Chlorocebus sabaeus NCKAP1 (NCK associated protein 1)

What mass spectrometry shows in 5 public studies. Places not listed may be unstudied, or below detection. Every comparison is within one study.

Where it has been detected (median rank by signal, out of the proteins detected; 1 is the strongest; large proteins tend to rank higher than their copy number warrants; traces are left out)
- Vero E6 cells [#490 of 5100 (2 studies, 430 to 550)]
- Vero E6 cells (Chlorocebus sabaeus with Severe acute respiratory syndrome coronavirus 2) [#710 of 4300 (4 studies, 450 to 1600)]
- COS-7 cells [#1500 of 7900 (1 study)]